Arabidopsis thaliana LDOX Leucoanthocyanidin dioxygenase [Q96323]

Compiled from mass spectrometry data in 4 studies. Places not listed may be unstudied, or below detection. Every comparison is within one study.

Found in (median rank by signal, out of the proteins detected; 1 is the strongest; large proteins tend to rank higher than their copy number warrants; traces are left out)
- embryo  #1300 of 1900 (1 study)
- whole plant  #3900 of 8400 (2 studies, 3300 to 4500)

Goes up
- 150 mM NaCl for 2 days vs untreated, in Col-0, in seedlings of Arabidopsis thaliana Col-0: 7.1x (n=3)
- nitrogen starvation vs control with nitrogen, in atg7 knockout, in Arabidopsis thaliana plants: 4.4x (n=4)